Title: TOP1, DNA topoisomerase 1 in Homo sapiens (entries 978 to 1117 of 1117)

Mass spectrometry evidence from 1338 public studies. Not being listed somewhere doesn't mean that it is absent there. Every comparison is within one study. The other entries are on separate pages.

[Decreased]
- menadione vs untreated [human DU145 prostate cancer cells]: 1.6-fold (n=4)
- doxycycline-induced EWSR1-FLI1 knockdown vs untreated [human EW-7 Ewing sarcoma cells with doxycycline-inducible EWSR1-FLI1 shRNA]: 1.6-fold (n=3)
- gefitinib-resistant HCC827/GR vs parental HCC827 [human HCC827 lung adenocarcinoma cells]: 2.9-fold (n=3)
- Httex1 72Q vs Httex1 16Q [urea-soluble insoluble fraction of human HEK293 cells transfected with huntingtin exon 1 constructs]: 1.9-fold (n=3)
- cysteine-free medium vs complete medium (24 h) [human HEK293T cells]: 1.7-fold (n=4)
- LYSET knockout vs wild type [lysosomes purified from human HEK293T cells]: 2-fold (n=3)
- day 12 of hepatogenic differentiation vs day 0 undifferentiated [human induced pluripotent stem cells undergoing hepatogenic differentiation]: 2.4-fold (n=4)
- day 12 of HC3X differentiation vs day 0 undifferentiated [human induced pluripotent stem cells undergoing hepatogenic differentiation]: 3-fold (n=4)
- day 20 of HC3X differentiation vs day 0 undifferentiated [human induced pluripotent stem cells undergoing hepatogenic differentiation]: 3.9-fold (n=4)
- ionizing radiation-induced senescence vs proliferating cells [human hTERT RPE-1 retinal pigment epithelial cells]: 2.4-fold (n=4)
- SARS-CoV infection (24 h) vs mock [human Huh7 hepatoma cells]: 1.6-fold (n=3)
- Inflachromene (5 days) vs untreated [proliferative early-passage human IMR90 lung fibroblasts]: 1.6-fold (n=3)
- induced hepatocytes vs iPSCs, both control [induced hepatocytes differentiated from human iPSCs in culture vs human induced pluripotent stem cells]: 1.7-fold (n=5)
- day 1 vs day 0 of neuronal differentiation [H9 human embryonic stem cells differentiating into induced neurons by NGN2 induction]: 1.3-fold (n=2)
- day 2 vs day 0 of neuronal differentiation [H9 human embryonic stem cells differentiating into induced neurons by NGN2 induction]: 1.5-fold (n=2)
- day 4 vs day 0 of neuronal differentiation [H9 human embryonic stem cells differentiating into induced neurons by NGN2 induction]: 1.7-fold (n=2)
- day 6 vs day 0 of neuronal differentiation [H9 human embryonic stem cells differentiating into induced neurons by NGN2 induction]: 1.4-fold (n=2); this study has 3 more such comparisons
- day 40 neurons vs undifferentiated iPSCs [human iPSC-derived NGN2-induced glial-free excitatory neurons (igNeurons) differentiated from iPSCs]: 4.7-fold (n=3)
- pro-fibrotic conditions (no bFGF, higher seeding density) vs control (bFGF) [decellularized extracellular matrix deposited by iPSC-derived cardiac fibroblasts]: 2.6-fold (n=3)
- day 60 vs day 5 of maturation, wild type [human iPSC-derived cardiomyocytes]: 5.3-fold (n=3)
- iPSC-derived endothelial cells (day 21) vs undifferentiated iPSCs [human iPSC-derived endothelial cells vs human induced pluripotent stem cells]: 3.4-fold (n=3)
- day 17 of differentiation vs day 0 [human induced pluripotent stem cells differentiated into keratinocytes in culture]: 1.6-fold (n=5)
- day 14 of neuronal differentiation vs undifferentiated iPSCs [human KOLF2.1J iPSCs differentiated into neurons in culture]: 1.8-fold (n=5)
- day 21 of neuronal differentiation vs undifferentiated iPSCs [human KOLF2.1J iPSCs differentiated into neurons in culture]: 1.8-fold (n=5)
- day 28 of neuronal differentiation vs undifferentiated iPSCs [human KOLF2.1J iPSCs differentiated into neurons in culture]: 1.8-fold (n=5)
- heat shock (0 h recovery) vs mock shock [NP-40-soluble proteins of human K562 cells]: 1.6-fold (n=3)
- heat shock (1 h recovery) vs mock shock [NP-40-soluble proteins of human K562 cells]: 1.5-fold (n=3)
- heat shock (2 h recovery) vs mock shock [NP-40-soluble proteins of human K562 cells]: 1.5-fold (n=3)
- heat shock (3 h recovery) vs mock shock [NP-40-soluble proteins of human K562 cells]: 1.4-fold (n=3)
- ATP6V1E1 knockdown vs non-targeting control [lysosomes isolated by Lyso-IP from human K562 CRISPRi cells (total lysosomal extract)]: 2.4-fold (n=3)
- differentiation day 4 (96 h) vs proliferating myoblasts (day -1) [immortalized human KM155C25 skeletal muscle satellite cells]: 1.3-fold (n=3)
- RUNX1 depletion vs control [RNA-crosslinked protein interphase (OOPS) from human KU812 cells]: 2-fold (n=3)
- day 15 of differentiation vs day 0, wild type [human LUHMES cells differentiated towards neurons in culture]: 1.9-fold (n=3)
- M2 macrophages vs monocytes [monocyte-derived myeloid cells from healthy human blood donors vs monocytes from healthy human blood donors]: 1.6-fold (n=3)
- TGF-β1 (10 days) vs untreated [human MCF10A cells]: 1.4-fold (n=2)
- palbociclib (7 days) vs DMSO, in serum-containing medium [human MDA-MB-231 breast cancer cells]: 2.2-fold (n=2)
- palbociclib (7 days) vs DMSO, serum-free medium for the last 24 h [human MDA-MB-231 breast cancer cells]: 2-fold (n=3)
- MDA-MB-231 triple-negative breast cancer cells vs non-tumorigenic MCF-10A cells [human MDA-MB-231 breast cancer cells vs human MCF-10A breast epithelial cells]: 1.7-fold (n=9)
- formalin-fixed paraffin-embedded vs fresh frozen preservation [WHO grade I meningioma tumour tissue from patients]: 4.4-fold (n=8)
- baicalein vs control, both stimulated with TGF-β1 [human MRC-5 lung fibroblast cells]: 1.6-fold (n=3)
- day 21 neural stem cells vs day 0 iPSCs [3D neural stem cell spheroids derived from human SBAD2 iPSCs by neural induction vs human SBAD2 induced pluripotent stem cells]: 1.9-fold (n=5)
- MEK inhibitor (72 h) vs DMSO [human high-grade serous ovarian cancer cells]: 1.6-fold (n=3)
- RMC-7977 (168 h) vs DMSO [human PANC-1 pancreatic cancer cells]: 1.6-fold (n=3)
- day 8 vs day 0 of neuronal induction, 2D culture [human ReNcell neural stem cells differentiated into neurons]: 1.8-fold (n=2)
- day 18 vs day 0 of neuronal induction, 2D culture [human ReNcell neural stem cells differentiated into neurons]: 1.7-fold (n=2)
- day 3 vs day 0 of neuronal induction, 3D culture [human ReNcell neural stem cells differentiated into neurons]: 1.4-fold (n=2)
- day 8 vs day 0 of neuronal induction, 3D culture [human ReNcell neural stem cells differentiated into neurons]: 1.4-fold (n=2)
- day 18 vs day 0 of neuronal induction, 3D culture [human ReNcell neural stem cells differentiated into neurons]: 1.4-fold (n=2)
- palbociclib 6 days vs 2 days [human RPE1 cells arrested in G1 with palbociclib]: 1.4-fold (n=3)
- 6 h recovery vs no recovery after 1.75 mM formaldehyde, wild type [DNA-cross-linked proteins purified (PxP) from human RPE1 cells]: 12-fold (n=3)
- 6 h recovery vs no recovery after 1.75 mM formaldehyde, CSB knockout [DNA-cross-linked proteins purified (PxP) from human RPE1 cells]: 12-fold (n=3)
- retinoic acid in 10% FBS for 6 days vs undifferentiated [human SH-SY5Y neuroblastoma cells]: 1.6-fold (n=3)
- retinoic acid in 3% FBS for 6 days vs undifferentiated [human SH-SY5Y neuroblastoma cells]: 1.8-fold (n=3)
- retinoic acid then retinoic acid plus TPA in 3% FBS for 6 days vs undifferentiated [human SH-SY5Y neuroblastoma cells]: 1.6-fold (n=3)
- RAD23B siRNA vs non-targeting control siRNA, in etoposide-induced senescent cells [human WI-38 fibroblasts made senescent by etoposide treatment]: 1.4-fold (n=4)
- aging vs control [human WI-38 fibroblast cells]: 2-fold

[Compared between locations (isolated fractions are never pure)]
- embryonal carcinoma cells vs foreskin fibroblasts [Homo sapiens]: 3-fold higher (n=3)
- late vs early endosomes, infected without amphotericin B [Homo sapiens A549 cells]: 1.9-fold higher (n=3)
- CAF secretome vs colorectal cancer cell secretome [Homo sapiens culture medium]: 1.4-fold lower (n=9)
- cancer-associated fibroblasts vs cancer cell lines [Homo sapiens]: 1.6-fold lower (n=3)
- nucleus vs cytosol, resting cells [Homo sapiens CD4+ T cells]: 9-fold higher (n=3)
- isolated cerebral vessels vs bulk cortical tissue [cortical brain tissue of healthy adult humans]: 4-fold higher (n=4)
- nucleus vs cytoplasm in mock-infected cells [Homo sapiens cultured cells]: 99-fold higher (n=4)
- cultured fibroblasts vs cultured keratinocytes [Homo sapiens]: 4.8-fold lower (n=5)
- supermeres vs extracellular vesicle pellet, 2D culture [conditioned medium of human DiFi colorectal cancer cells]: 3.6-fold lower (n=3)
- supermeres vs extracellular vesicle pellet, 3D culture [conditioned medium of human DiFi colorectal cancer cells]: quantified only in EV pellet 3D (n=3)
- non-vesicular fraction vs small EVs [conditioned medium of human DiFi colorectal cancer cells grown in a 3D hollow-fiber bioreactor]: quantified only in Non-vesicular (n=4)
- embryonic stem cells vs foreskin fibroblasts [Homo sapiens]: 1.8-fold higher (n=3)
- epithelium overlying fibroblastic foci vs IPF alveoli [laser-capture microdissected formalin-fixed lung tissue from humans]: 5.8-fold lower (n=11)
- fibroblastic foci vs IPF alveoli [laser-capture microdissected formalin-fixed lung tissue from humans]: 39-fold lower (n=12)
- fibroblasts vs iPSCs [Homo sapiens]: 1.7-fold lower (n=3)
- foreskin fibroblasts vs H9 embryonic stem cells [Homo sapiens]: 1.5-fold lower (n=3)
- foreskin fibroblasts vs HS980 embryonic stem cells [Homo sapiens]: 1.4-fold lower (n=3)
- nuclear vs cytoplasmic fraction, mock-infected [Homo sapiens foreskin fibroblasts]: 9.5-fold higher (n=3)
- nuclear fraction vs cytoplasmic fraction [Homo sapiens HEK293F cells]: 7.5-fold higher (n=4)
- HT-29 cells vs iPSCs [Homo sapiens]: 1.5-fold higher (n=3)
- HUVECs vs iPSCs [Homo sapiens]: 5.3-fold lower (n=3)
- neurites vs somata, wild-type ZNF804A [Homo sapiens iPSC-derived cortical neurons]: 3.9-fold lower (n=5)
- 100,000 g pellet vs 10,000 g pellet [extracellular vesicles from conditioned medium of human Jurkat cells]: 4.5-fold higher (n=3)
- KURAMOCHI vs CAOV3 cells [Homo sapiens]: 1.8-fold higher (n=6)
- CD44-negative GLAST-negative oligodendrocyte-like cells vs CD44-positive GLAST-positive astrocyte-like cells [sorted cells of the IDH1-mutant astrocytoma-derived line LGG275 after growth factor withdrawal]: 2.4-fold higher (n=3)
- liver sinusoidal endothelial cells vs hepatocytes [Homo sapiens]: 1.9-fold higher (n=3)
- MCF-7 vs HEK293 cells [Homo sapiens]: 2.3-fold higher (n=3)
- MoVes vs small EVs [extracellular vesicles from human MDA-MB-231 breast cancer cells]: 37-fold lower (n=3)
- monocytes vs CD8+ T cells [Homo sapiens]: 1.6-fold higher (n=4)
- nucleus vs whole cell input [human neural stem cells]: 10-fold higher (n=4)
- nucleus vs cytosol [human neural stem cells]: 11-fold higher (n=4)
- RKO cells vs iPSCs [Homo sapiens]: 1.5-fold higher (n=3)
- SCC-25 cells vs HSC-6 cells [Homo sapiens]: 2.2-fold lower (n=3)
- spinal cord vs cerebral cortex [formalin-fixed paraffin-embedded mid-gestation human fetal brain tissue (14-16 gestational weeks)]: 2.6-fold lower (n=6)
- large extracellular vesicles vs cell lysate [human SW480 colorectal cancer cells]: 47-fold lower (n=3)
- small membrane-bound remnants vs cell lysate [human SW480 colorectal cancer cells]: 11-fold higher (n=3)
- small membrane-bound remnants vs cell lysate [human SW620 colorectal cancer cells]: 27-fold lower (n=3)
- whole adipose tissue vs stromal vascular fraction [Homo sapiens]: 2.3-fold lower (n=7)

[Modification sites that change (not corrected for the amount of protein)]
- K148 acetylation (P11387): HDAC3 knockout with catalytically inactive HDAC3 vs wild type [human HAP1 cells]: 1.6-fold higher (n=3)
- K150 acetylation (P11387): MS-275 (3 µM, 24 h) vs untreated [human HAP1 cells]: 1.4-fold higher (n=3)
- K172 acetylation (P11387): MS-275 (3 µM, 24 h) vs untreated [human HAP1 cells]: 1.3-fold higher (n=3)
- K439 acetylation (P11387): HDAC3 knockout with catalytically inactive HDAC3 vs wild type [human HAP1 cells]: 1.4-fold higher (n=3)
- K493 acetylation (P11387): HDAC3 knockout with catalytically inactive HDAC3 vs wild type [human HAP1 cells]: 1.6-fold higher (n=3)
- K673 acetylation (P11387): KANSL2 knockout vs wild type [human JJN3 multiple myeloma cells]: 1.4-fold higher (n=4)
- K76 acetylation (P11387): MS-275 (3 µM, 24 h) vs untreated [human HAP1 cells]: 1.7-fold higher (n=3)
- S10 phosphorylation (P11387): hypoxia and glucose deprivation vs normoxia and glucose-replete [human 5637 bladder cancer cells]: 2.6-fold lower (n=3)
- S10 phosphorylation (P11387): vincristine vs untreated [human BE(2)-C MYCN-amplified neuroblastoma cells]: 3.4-fold higher (n=3)
- S10 phosphorylation (P11387): activation for 6 h vs unstimulated [human Jurkat T cells]: 1.5-fold higher (n=3)
- S10 phosphorylation (P11387): overnight delay vs direct processing, both snap-frozen [mononuclear cells from acute myeloid leukemia patient blood, snap-frozen]: 13-fold higher (n=2)
- S10 phosphorylation (P11387): FGF4 (1 h) vs untreated [human MCF-7 breast cancer cells]: 2.3-fold higher (n=3)
- S10 phosphorylation (P11387): ARS-1620 (24 h) vs DMSO [human MIA PaCa-2 pancreatic cancer cells grown in 3D ultra-low adherence culture]: 3.3-fold higher (n=3)
- S10 phosphorylation (P11387): USP7 inhibitor (2 h) vs untreated [human retinal pigment epithelial cells]: 1.4-fold lower (n=3)
- S10 phosphorylation (P11387): DYRK1B-SFB overexpression (doxycycline, 36 h) vs DYRK1B control line [human RPE1 epithelial cells]: 1.8-fold higher (n=2)
- S10 phosphorylation (P11387): DYRK1A(WT)-SFB overexpression vs parental [human RPE-1 retinal pigment epithelial cells]: 2.2-fold lower (n=4)
- S10 phosphorylation (P11387): kinase-dead DYRK1A(K188R)-SFB vs wild-type DYRK1A-SFB overexpression [human RPE-1 retinal pigment epithelial cells]: 2.5-fold higher (n=4)
- S10 phosphorylation (P11387): LB-100 (4 µM, 12 h) vs untreated [human SW-480 colorectal adenocarcinoma cells]: 1.5-fold higher (n=4)
- S10 phosphorylation (P11387): 10 µM ALGERNON (72 h) vs untreated [human U251 glioblastoma cells]: 2.3-fold higher (n=4)
- S10 phosphorylation (P11387): ionizing irradiation vs untreated, urea lysis [human U2OS osteosarcoma cells]: 3.3-fold higher (n=3)
- S10 phosphorylation (P11387): ionizing irradiation vs untreated, RNA-Bee lysis [human U2OS osteosarcoma cells]: 2.8-fold higher (n=3)
- S112 phosphorylation (P11387): HBSS starvation (1 h) vs fed DMEM [human A549 cells]: 1.7-fold lower (n=6)
- S112 phosphorylation (P11387): SARS-CoV-2 infection (24 h) vs mock [human A549-ACE2 cells]: 1.7-fold lower (n=3)
- S112 phosphorylation (P11387): 30 min anti-IgM stimulation vs unstimulated, both with DMSO solvent [human BL-2 Burkitt lymphoma cells]: 1.3-fold lower (n=2)
- S112 phosphorylation (P11387): orthochromatic stage vs polychromatophilic stage [FACS-sorted erythroid cells from in vitro differentiation of human CD34+ hematopoietic stem and progenitor cells]: 2.2-fold higher (n=4)
- S112 phosphorylation (P11387): 8 days vs 0 min of differentiation [human pluripotent stem cells differentiating into cerebral organoids]: 1.3-fold lower (n=4)
- S2 phosphorylation (P11387): vincristine vs untreated [human BE(2)-C MYCN-amplified neuroblastoma cells]: 4-fold higher (n=3)
- S2 phosphorylation (P11387): overnight delay vs direct processing, both snap-frozen [mononuclear cells from acute myeloid leukemia patient blood, snap-frozen]: 20-fold higher (n=2)
- S2 phosphorylation (P11387): ARS-1620 (24 h) vs DMSO [human MIA PaCa-2 pancreatic cancer cells grown in 3D ultra-low adherence culture]: 7.2-fold higher (n=3)
- S2 phosphorylation (P11387): 18 nM carfilzomib (24 h) vs DMSO [human MM.1S multiple myeloma cells]: 16-fold higher (n=3)
- S2 phosphorylation (P11387): vvDD-IL2 vaccinia virus infection vs mock [human PANC-1 pancreatic carcinoma cells]: 1.5-fold higher (n=4)
- S2 phosphorylation (P11387): LB-100 (4 µM, 12 h) vs untreated [human SW-480 colorectal adenocarcinoma cells]: 1.9-fold higher (n=4)
- S394 phosphorylation (P11387): cisplatin for 24 h vs untreated, V5 control cells [human OVCAR5 ovarian cancer cells]: 1.7-fold lower (n=4)
- S394 phosphorylation (P11387): cisplatin for 24 h vs untreated, V5-CT45 cells [human OVCAR5 ovarian cancer cells]: 2.7-fold lower (n=4)
- S394 phosphorylation (P11387): vvDD-IL2 vaccinia virus infection vs mock [human PANC-1 pancreatic carcinoma cells]: 1.4-fold higher (n=4)
- S394 phosphorylation (P11387): okadaic acid vs untreated [human retinal pigment epithelial cells]: 1.4-fold lower (n=3)
- S97 phosphorylation (P11387): 30 min anti-IgM stimulation vs unstimulated, both with DMSO solvent [human BL-2 Burkitt lymphoma cells]: 1.8-fold lower (n=2)
- S97 phosphorylation (P11387): vvDD-IL2 vaccinia virus infection vs mock [human PANC-1 pancreatic carcinoma cells]: 1.4-fold lower (n=4)
- S97 phosphorylation (P11387): USP7 inhibitor (2 h) vs untreated [human retinal pigment epithelial cells]: 1.3-fold higher (n=3)
- S97 phosphorylation (P11387): okadaic acid vs untreated [human retinal pigment epithelial cells]: 1.5-fold higher (n=3)
- S97 phosphorylation (P11387): 4 days vs 0 min of differentiation [human pluripotent stem cells differentiating into cerebral organoids]: 1.5-fold lower (n=4)
- S97 phosphorylation (P11387): 8 days vs 0 min of differentiation [human pluripotent stem cells differentiating into cerebral organoids]: 1.7-fold lower (n=4)
- Y125 phosphorylation (P11387): 30 min anti-IgM stimulation vs unstimulated, both with DMSO solvent [human BL-2 Burkitt lymphoma cells]: 1.4-fold higher (n=2)
- Y125 phosphotyrosine (P11387): pirtobrutinib vs DMSO in wild-type BTK cells [human TMD8 lymphoma cells expressing BTK]: 1.6-fold higher (n=2)
- Y125 phosphotyrosine (P11387): pirtobrutinib vs DMSO in BTK L528W cells [human TMD8 lymphoma cells expressing BTK]: 1.4-fold higher (n=3)
- Y723 tyrosine phosphorylation (P11387): CSK inhibitor (120 min) vs DMSO [human HBL1 B-cell lymphoma cells]: 2.3-fold higher (n=3)